**Oligopeptide transporter 1 (CG32787) in Drosophila melanogaster**

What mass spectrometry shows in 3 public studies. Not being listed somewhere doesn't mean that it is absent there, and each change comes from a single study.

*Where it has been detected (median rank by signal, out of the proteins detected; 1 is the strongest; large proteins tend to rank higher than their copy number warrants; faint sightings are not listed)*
* larva: no. 1300 of 5100 (2 studies, 1200 to 1400)
* prepupa: no. 2600 of 6900 (1 study)
* testis: no. 3100 of 5700 (1 study)